# Lipids of the heart in sedentary adult male F344 rats (reversed-phase LC-MS, negative mode)

This profile comes from the hearts of adult male Fischer 344 rats, about six months old, that were sedentary controls in a treadmill endurance training study. The controls spent 15 minutes a day, five days a week, for eight weeks in a treadmill lane that was not moving. Powdered whole heart was extracted with isopropanol, and the lipids were analysed by untargeted reversed-phase LC-MS in negative ion mode.

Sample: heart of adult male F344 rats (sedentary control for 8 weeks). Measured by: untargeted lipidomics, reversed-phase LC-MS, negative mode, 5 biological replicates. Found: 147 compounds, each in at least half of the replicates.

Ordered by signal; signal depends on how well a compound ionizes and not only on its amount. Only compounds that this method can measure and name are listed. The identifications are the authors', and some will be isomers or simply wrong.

PC 18:0_20:4; PE 18:0_20:4; PE 18:0_22:6; PC 16:0_20:4; PE O-38:7; PE O-18:1/20:4; PE 16:0_22:6; PE O-16:1/20:4.
PE O-18:2/20:4 or PE O-16:1/22:5; PE 18:0_22:5; PE O-40:7; PC 16:0_18:1; PI 18:0_20:4; PC 18:0_18:2; PC 18:0_22:6; PC 38:6.
PC 16:0_20:1 or PC 18:0_18:1; PE 16:0_20:4; PC 16:0_18:2; PE O-40:8; PE 16:0_22:5 or PE 18:1_20:4; PC 38:5; PE 18:0_18:2; PC 16:0_16:0.
PE 18:1_22:6 or PE 18:0_22:7; PC 18:2_20:4; CL 72:8; PS 18:0_22:6; PC 18:0_22:5; PE O-18:1/22:5; PC O-16:1/20:4; SM 40:1;O2.
PE 18:0_22:4; PE 18:2_22:6; SM 34:1;O2; SM 42:1;O2; LPC 18:0; PE O-16:1/22:4; SM 36:1;O2; PC 18:1_18:2.
PE 18:0_18:1; SM 42:2;O2; SM 38:1;O2; PE 16:0_18:2; PE O-18:1/22:4; PC 16:0_18:0; LPC 16:0; PE 16:0_18:1.
PI 18:0_18:2; PC 20:4_20:4; PC 18:0_22:4; PE 18:2_20:4; PE 18:1_18:2; PE 38:5; PE 19:0_20:4; PE O-18:2/22:5.
PS O-20:3/20:4; PG 16:0_18:2; PC 16:0_22:4; Cer 42:1;O2; PS 18:0_22:5; PE O-18:1/18:2; PG 18:0_18:2; PS 18:0_18:1.
PC 17:0_20:4; PE O-16:1/22:5; PC 18:2/18:2; PE O-18:3_20:4; PE 17:0_22:6; Cer 42:2;O2; PS 18:0_22:4; PE O-17:1_20:4.
CL 74:10; SM 40:2;O2; PE 18:2_22:5; PE 16:0_22:4; CL 76:12; PC 18:1_22:6; PI 18:1_20:4; PC 16:0_22:5 or PC 18:1_20:4.
PC 18:0_20:3; PE 18:2/18:2; PE O-16:2/18:0 or PE O-18:2/16:0; PE O-16:1_18:2; CL 74:11; PE O-39:7; LPC 20:4; PI 18:0_22:5.
PC O-20:5/20:4; Cer 40:1;O2; Cer 41:1;O2; PE 17:0_20:4; CL 72:6; PE O-16:0/22:5; PE P-20:0/20:4; SM 42:3;O2.
PE O-18:0/18:2; SM 39:1;O2; PE 19:0_22:6; PI 16:0_20:4; SM 41:2;O2; PE 18:0_20:3; PC 18:0_20:2; Cer 36:1;O2.
PC 16:1_20:4; PC 19:0_20:4; PE O-18:2/18:2; PC 32:1; Cer 38:1;O2; PC 18:2_22:5; PI 18:0_22:6; PE 16:0_18:0.
PE 22:4_22:6; PI 18:1_18:2; PC P-18:1/20:4; LPE 18:0; PS 18:0_18:2; Cer 34:1;O2; PE O-17:1/20:4; PS O-20:3/22:4.
PC 15:0_20:4; PC 14:0_16:0; SM 36:2;O2; PS O-18:3/22:4; SM 40:0;O3; PS 20:4_20:4; PG 16:0_20:4; PC 14:0_20:4.
PE O-39:5; PE 20:4_22:6; Cer 40:2;O2; PI 16:0_18:2; PC 16:0_20:5; Cer 41:2;O2; LPE 20:0; PE 16:0_16:0.
PG 18:2_22:6; PE O-18:0/22:4; PC 17:0_18:2; SM 43:1;O2; PE O-20:1/22:6; PC O-16:1_16:0; PC 20:4_22:6; LPE O-15:0.
PE 18:0/18:0; PC 17:0_22:6; PG 18:0_22:6.

Arachidonate- and docosahexaenoate-containing PC and PE species lead the list, and many ether-linked PE species rank high, as expected for heart muscle membranes. Cardiolipins, which are characteristic of the inner mitochondrial membrane, are detected, with CL 72:8 the most abundant. Because lipid classes ionize differently, ranks are most meaningful within a class.